family with sequence similarity 129, member B (FAM129B), Sus scrofa

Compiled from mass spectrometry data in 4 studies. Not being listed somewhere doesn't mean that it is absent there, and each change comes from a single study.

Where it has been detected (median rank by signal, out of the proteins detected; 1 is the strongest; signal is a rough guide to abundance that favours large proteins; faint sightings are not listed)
left ventricle	no. 1800 of 5000 (1 study)
left atrium	no. 1800 of 5200 (1 study)
right atrium	no. 2100 of 5200 (1 study)
right ventricle	no. 2100 of 5000 (1 study)
pituitary gland	no. 2600 of 6400 (1 study)

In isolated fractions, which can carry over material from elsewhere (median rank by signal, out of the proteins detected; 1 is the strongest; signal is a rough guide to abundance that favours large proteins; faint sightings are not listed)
seminal plasma, extracellular vesicles	no. 300 of 1700 (2 studies, 260 to 330)